## Homo sapiens CHGB (Secretogranin-1)

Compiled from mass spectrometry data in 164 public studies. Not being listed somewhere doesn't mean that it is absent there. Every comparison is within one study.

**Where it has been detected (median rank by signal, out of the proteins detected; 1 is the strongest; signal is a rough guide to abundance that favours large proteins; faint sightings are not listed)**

- adrenal medulla [no. 6 of 2400 (1 study)]
- pancreatic islets [no. 10 of 3600 (3 studies, 7 to 130)]
- paraganglioma [no. 15 of 3500 (1 study)]
- pheochromocytoma cells [no. 25 of 3600 (1 study)]
- pancreatic neuroendocrine neoplasm [no. 61 of 7000 (1 study)]
- cerebrospinal fluid [no. 38 of 720 (33 studies, middle half 19 to 48)]
- jejunum [no. 19 of 160 (1 study)]
- ileal organoid cells [no. 11 of 22 (1 study)]
- CA1 region of hippocampus [no. 200 of 5300 (1 study)]
- duodenal organoid cells [no. 14 of 23 (1 study)]
- K cells [no. 14 of 23 (1 study)]
- adrenal gland [no. 280 of 6300 (3 studies, 14 to 1600)]
- dentin [no. 40 of 120 (1 study)]
- pancreatic stroma [no. 170 of 2000 (1 study)]
- stem cell-derived islets [no. 320 of 4700 (1 study)]
- craniopharyngioma [no. 380 of 3600 (1 study)]
- TT cells [no. 620 of 8100 (1 study)]
- aqueous humor [no. 220 of 740 (6 studies, 90 to 310)]
- pancreatic β-like cell spheroids [no. 400 of 2400 (1 study)]
- urine [no. 380 of 1700 (8 studies, middle half 260 to 760)]
- hippocampus [no. 640 of 4100 (4 studies, 180 to 1400)]
- vitreous humor [no. 240 of 600 (4 studies, 140 to 270)]
- differentiated SH-SY5Y cells [no. 370 of 1300 (1 study)]
- intestine [no. 540 of 2200 (1 study)]
- motor cortex [no. 710 of 3000 (1 study)]
- NBL-S cells [no. 830 of 3900 (1 study)]
- iPSC-derived neural cells [no. 1200 of 8300 (1 study)]
- blood serum [no. 310 of 520 (1 study)]
- semen [no. 400 of 720 (1 study)]
- SH-SY5Y cells [no. 1200 of 6500 (11 studies, middle half 700 to 2400)]
- saliva [no. 510 of 1000 (1 study)]
- pancreatic tumor [no. 1500 of 7600 (3 studies, 1400 to 2500)]
- cerebellum [no. 1200 of 3700 (5 studies, 1000 to 1600)]
- metastatic pancreatic ductal adenocarcinoma tumor [no. 1700 of 7000 (1 study)]
- seminal vesicle [no. 900 of 1800 (1 study)]
- KCNR cells [no. 2000 of 8700 (1 study)]
- temporal lobe [no. 1300 of 3800 (1 study)]
- SK-N-BE(2)-C cells [no. 1500 of 4700 (1 study)]
- amygdala [no. 920 of 1700 (1 study)]
- exocrine pancreas parenchyma [no. 1100 of 2500 (1 study)]
- perirhinal cortex [no. 1700 of 4900 (1 study)]
- BE(2)-C cells [no. 1800 of 5400 (2 studies, 1400 to 2100)]
- amniotic fluid [no. 1000 of 1800 (1 study)]
- dorsolateral prefrontal cortex [no. 1400 of 2800 (1 study)]
- cortical neurons [no. 1300 of 2200 (1 study)]
- premotor cortex [no. 1700 of 3700 (1 study)]
- frontal cortex [no. 1800 of 3900 (4 studies, 1400 to 2500)]
- iPSC-derived dopaminergic neurons [no. 2800 of 8800 (1 study)]
- occipital cortex [no. 1900 of 3800 (1 study)]
- substantia nigra [no. 2200 of 5000 (2 studies, 1500 to 2800)]
- medulla oblongata [no. 1700 of 2900 (1 study)]
- olfactory bulb [no. 1800 of 3300 (1 study)]
- entorhinal cortex [no. 2200 of 4800 (1 study)]
- NB1 cells [no. 3000 of 8300 (2 studies, 990 to 5000)]
- brain [no. 2100 of 3800 (3 studies, 590 to 2500)]
- brainstem [no. 2200 of 4000 (1 study)]
- parietal cortex [no. 2100 of 3700 (1 study)]
- COR-L24 cells [no. 3200 of 8500 (1 study)]
- transplanted colon organoids [no. 2900 of 6700 (1 study)]
- medulloblastoma tumor [no. 3200 of 8300 (1 study)]
- cerebral cortex [no. 2700 of 5500 (4 studies, 1900 to 3300)]
- temporal artery [no. 2500 of 4200 (1 study)]
- ileum [no. 2400 of 3500 (1 study)]
- colorectal tumor [no. 4100 of 10000 (1 study)]
- white matter [no. 3400 of 6900 (1 study)]
- VCaP cells [no. 3400 of 7100 (1 study)]
- induced neurons [no. 3400 of 6700 (4 studies, 2100 to 3800)]
- medulloblastoma [no. 3600 of 7700 (2 studies, 3200 to 4100)]
- dentate gyrus [no. 2900 of 4900 (1 study)]
- occipital artery [no. 2800 of 4200 (1 study)]
- prefrontal cortex [no. 4100 of 8500 (1 study)]
- MAST109 cells [no. 4300 of 8700 (1 study)]
- SK-N-BE(2) cells [no. 3500 of 5600 (1 study)]
- jejunal enterocytes [no. 3800 of 6200 (1 study)]
- lung [no. 4800 of 8800 (1 study)]
- cerebral organoids [no. 4400 of 6800 (2 studies, 4200 to 4700)]
- Merkel cell carcinoma xenograft tumor (Homo sapiens with Mus musculus) [no. 5600 of 11000 (1 study)]
- colon organoids [no. 4900 of 7400 (1 study)]
- Mast97 cells [no. 5400 of 8700 (1 study)]
- hippocampal graft (Homo sapiens with Mus musculus) [no. 5100 of 7600 (1 study)]
- iPSC-derived neuronal cells [no. 5200 of 7600 (1 study)]

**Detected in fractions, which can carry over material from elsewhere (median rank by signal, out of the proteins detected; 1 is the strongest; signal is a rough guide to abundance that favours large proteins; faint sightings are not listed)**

- Kelly cells, culture medium [no. 4 of 690 (1 study)]
- NB-19 cells, culture medium [no. 5 of 750 (1 study)]
- pancreatic cancer stem cells, culture medium [no. 11 of 1400 (1 study)]
- pancreatic cancer cells, culture medium [no. 21 of 1300 (1 study)]
- cerebrospinal fluid, depleted of abundant proteins [no. 18 of 730 (4 studies, 15 to 30)]
- cerebrospinal fluid, bead-enriched fraction [no. 41 of 880 (1 study)]
- NCI-H2081 cells, culture medium [no. 66 of 1400 (1 study)]
- hippocampus, extracellular vesicles [no. 69 of 870 (1 study)]
- NB-EBC1 cells, plasma membrane [no. 180 of 5000 (1 study)]
- hippocampus, lysis buffer extract [no. 190 of 4300 (1 study)]
- cerebrospinal fluid, extracellular vesicles [no. 110 of 1300 (1 study)]
- neuroblastoma tumoroids, culture medium [no. 130 of 1200 (1 study)]
- prefrontal cortex, extracellular vesicles [no. 110 of 820 (1 study)]
- HCC4018 cells, culture medium [no. 150 of 1500 (1 study)]
- NBL-S cells, plasma membrane [no. 290 of 4800 (1 study)]
- hippocampus, RIPA buffer extract [no. 280 of 4200 (1 study)]
- tumoroids, culture medium [no. 140 of 760 (1 study)]
- SK-N-BE(2)-C cells, plasma membrane [no. 380 of 4900 (1 study)]
- caudate nucleus, extracellular vesicles [no. 170 of 840 (1 study)]
- A549 cells, culture medium [no. 320 of 2300 (2 studies, 37 to 590)]
- HBEC34-KT cells, culture medium [no. 350 of 1400 (1 study)]
- neuroblastoma xenograft, plasma membrane [no. 630 of 4300 (1 study)]
- HEK293 cells, culture medium [no. 670 of 2500 (1 study)]

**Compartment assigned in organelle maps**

- nucleus (UniProt gives secreted) [NCI-H2009 cells, NCI-H727 cells]

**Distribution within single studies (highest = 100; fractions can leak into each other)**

- TT cells 100, COR-L24 cells 12

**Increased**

- myelomeningocele vs healthy fetuses [amniotic fluid supernatant from human fetal pregnancies]: 1.8-fold (n=18)
- neurons vs neural progenitor cells [cortical neurons differentiated from human induced pluripotent stem cells vs neural progenitor cells differentiated from human induced pluripotent stem cells]: quantified only in Neurons (n=6)
- day 4 vs day 0 of neuronal differentiation [H9 human embryonic stem cells differentiating into induced neurons by NGN2 induction]: 5.4-fold (n=2)
- day 6 vs day 0 of neuronal differentiation [H9 human embryonic stem cells differentiating into induced neurons by NGN2 induction]: 17-fold (n=2)
- day 8 vs day 0 of neuronal differentiation [H9 human embryonic stem cells differentiating into induced neurons by NGN2 induction]: 31-fold (n=2)
- day 10 vs day 0 of neuronal differentiation [H9 human embryonic stem cells differentiating into induced neurons by NGN2 induction]: 38-fold (n=2)
- day 12 vs day 0 of neuronal differentiation [H9 human embryonic stem cells differentiating into induced neurons by NGN2 induction]: 34-fold (n=2)
- 9 days of differentiation vs undifferentiated iPSCs [human iPSC-derived NGN2-induced glial-free excitatory neurons (igNeurons) differentiated from iPSCs]: quantified only in Day 9 (n=3)
- day 40 neurons vs undifferentiated iPSCs [human iPSC-derived NGN2-induced glial-free excitatory neurons (igNeurons) differentiated from iPSCs]: quantified only in Day 40 (n=3)
- day 7 of neuronal induction vs undifferentiated iPSCs [human iPSC-derived cells carrying doxycycline-inducible NGN2, cultured feeder-free]: quantified only in Day 7 neurons (n=3)
- day 14 of neuronal induction vs undifferentiated iPSCs [human iPSC-derived cells carrying doxycycline-inducible NGN2, cultured feeder-free]: quantified only in Day 14 neurons (n=3)
- day 7 of neuronal differentiation vs undifferentiated iPSCs [human KOLF2.1J iPSCs differentiated into neurons in culture]: quantified only in day 7 (n=5)
- day 10 of neuronal differentiation vs undifferentiated iPSCs [human KOLF2.1J iPSCs differentiated into neurons in culture]: quantified only in day 10 (n=5)
- day 14 of neuronal differentiation vs undifferentiated iPSCs [human KOLF2.1J iPSCs differentiated into neurons in culture]: quantified only in day 14 (n=5)
- day 21 of neuronal differentiation vs undifferentiated iPSCs [human KOLF2.1J iPSCs differentiated into neurons in culture]: quantified only in day 21 (n=5)
- large cell neuroendocrine carcinoma vs adenocarcinoma [early-stage non-small cell lung cancer tumours]: 2.3-fold (n=10)
- ALKAL2 with lorlatinib vs ALKAL2 alone, 24 h [human NB1 neuroblastoma cells]: 1.8-fold (n=2)
- retinoic acid (7 days) vs vehicle [human SH-SY5Y neuroblastoma cells]: 4.4-fold (n=3)
- differentiated vs undifferentiated, wild type [human SH-SY5Y neuroblastoma cells]: 4.6-fold (n=3)
- retinoic acid in 10% FBS for 6 days vs undifferentiated [human SH-SY5Y neuroblastoma cells]: 20-fold (n=3)
- retinoic acid then retinoic acid plus TPA in 10% FBS for 6 days vs undifferentiated [human SH-SY5Y neuroblastoma cells]: 12-fold (n=3)
- retinoic acid in 3% FBS for 6 days vs undifferentiated [human SH-SY5Y neuroblastoma cells]: 15-fold (n=3)
- retinoic acid then retinoic acid plus TPA in 3% FBS for 6 days vs undifferentiated [human SH-SY5Y neuroblastoma cells]: 25-fold (n=3)
- CKD stage 5 vs healthy controls [urine of adult people]: 2.3-fold (n=6)

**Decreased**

- adrenocortical tumour vs normal adrenal tissue [adrenal gland tissue from children]: 6-fold (n=32)
- COVID-19 patients vs healthy controls [high-abundance-protein-depleted serum from adult humans]: 1.4-fold (n=7)
- triple-negative breast tumor vs matched adjacent non-tumor tissue [surgically resected breast tissue from patients with triple-negative breast cancer]: 5.8-fold (n=9)
- subarachnoid hemorrhage vs control [cerebrospinal fluid from human patients]: 2.1-fold (n=4)
- Alzheimer's disease vs control [human cerebrospinal fluid]: 1.5-fold (n=15)
- ATG12 knockout vs wild type [day-12 induced neurons derived from human H9 embryonic stem cells]: 1.5-fold (n=3)
- ALKAL2 (24 h) vs untreated [human NB1 neuroblastoma cells]: 1.6-fold (n=2)
- heterozygous USP7 knockout vs wild type, differentiated [human SH-SY5Y neuroblastoma cells]: 1.7-fold (n=3)
- FT671 vs DMSO, undifferentiated [human SH-SY5Y neuroblastoma cells]: 2.8-fold (n=3)
- endometrial cancer vs symptomatic controls without cancer [voided urine of symptomatic post-menopausal women]: 1.8-fold (n=49)
- 1 nM R1881 for 28 h vs DMSO [human VCaP prostate cancer cells after 2 days in hormone-deprived medium]: 1.6-fold (n=3)

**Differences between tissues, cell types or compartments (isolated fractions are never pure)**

- density fraction 7 (mitochondria-enriched EVs) vs fraction 4 (endo-lysosomal-enriched EVs) [extracellular vesicles isolated by density gradient from postmortem brain tissue of individuals with Alzheimer's disease]: 2.3-fold lower (n=8)
- isolated cerebral vessels vs bulk cortical tissue [cortical brain tissue of healthy adult humans]: 9.2-fold lower (n=4)
- extracellular vesicles vs input CSF [Homo sapiens cerebrospinal fluid]: 11-fold lower (n=2, technical repeats)
- TPH1-Venus positive enterochromaffin cells vs TPH1-Venus negative cells [FACS-sorted cells from human duodenal organoids]: quantified only in TPH1 positive (n=5)
- islets vs exocrine tissue, non-pregnant [Homo sapiens]: 59-fold higher (n=6)